Calpain-6 (Capn6), Rattus norvegicus

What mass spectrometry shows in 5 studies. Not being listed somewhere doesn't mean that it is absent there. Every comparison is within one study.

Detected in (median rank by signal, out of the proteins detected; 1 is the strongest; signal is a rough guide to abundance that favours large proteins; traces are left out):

RCS cells	no. 560 of 3400 (1 study)
primitive heart tube	no. 1500 of 7100 (1 study)
neurointermediate lobe of pituitary	no. 1900 of 7400 (2 studies, 1500 to 2300)

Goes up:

Tbx18 transduction vs GFP transduction [neonatal rat ventricular myocytes in culture]: 1.4× (n=5)
Torin1 vs untreated, wild type [rat RCS chondrosarcoma cells]: 1.9× (n=4)
Torin1 vs untreated, Fam134a knockout [rat RCS chondrosarcoma cells]: 1.8× (n=4)
Torin1 vs untreated, Fam134a/b/c triple knockout [rat RCS chondrosarcoma cells]: 1.7× (n=4)
Torin1 vs untreated, Tex264 knockout [rat RCS chondrosarcoma cells]: 1.7× (n=4)